**CDC19 (Pyruvate kinase), Candida albicans**

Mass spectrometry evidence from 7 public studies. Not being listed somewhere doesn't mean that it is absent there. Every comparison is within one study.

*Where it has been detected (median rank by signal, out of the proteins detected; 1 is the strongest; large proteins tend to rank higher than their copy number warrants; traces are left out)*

* cultured cells — no. 12 of 3400 (4 studies, 2 to 51)
* bone marrow-derived macrophages (Mus musculus with Candida albicans) — no. 67 of 9300 (1 study)

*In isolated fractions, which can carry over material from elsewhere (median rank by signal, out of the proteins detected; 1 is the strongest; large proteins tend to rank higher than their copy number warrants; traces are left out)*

* biofilm, extracellular vesicles — no. 54 of 400 (1 study)
* cultured cells, mitochondria — no. 450 of 2000 (1 study)

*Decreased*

* Spider medium vs YNB minimal medium [Candida albicans SC5314 cells]: 1.8× (n=4)